Title: PF3D7_0930900 (NifU-like protein, putative) in Plasmodium falciparum

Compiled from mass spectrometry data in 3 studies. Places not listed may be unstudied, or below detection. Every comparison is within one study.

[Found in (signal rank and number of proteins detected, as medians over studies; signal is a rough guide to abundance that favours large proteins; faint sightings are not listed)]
- cultured cells: #1600 of 3900 (2 studies, 1400 to 1800)
- asexual blood stage (Plasmodium falciparum with Homo sapiens): #2700 of 5900 (1 study)
- gametocytes: #3200 of 4700 (1 study)